## ubiE2 – Methyltransferase domain-containing protein, Cupriavidus necator [Q0K3Q3]

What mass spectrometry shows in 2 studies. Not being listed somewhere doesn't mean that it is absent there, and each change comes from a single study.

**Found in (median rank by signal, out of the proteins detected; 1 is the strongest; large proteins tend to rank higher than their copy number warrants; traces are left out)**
cultured cells  rank 940 of 4100 (1 study)

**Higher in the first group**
Cupriavidus necator H16 strain 2071 autotrophic cultures | 5% CO2 vs 0.05% CO2 | 3.2x (n=3)

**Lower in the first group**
Cupriavidus necator H16 cells from substrate-limited chemostats | dilution rate 0.25 per h vs 0.05 per h, both fructose-limited | 2.8x (n=4)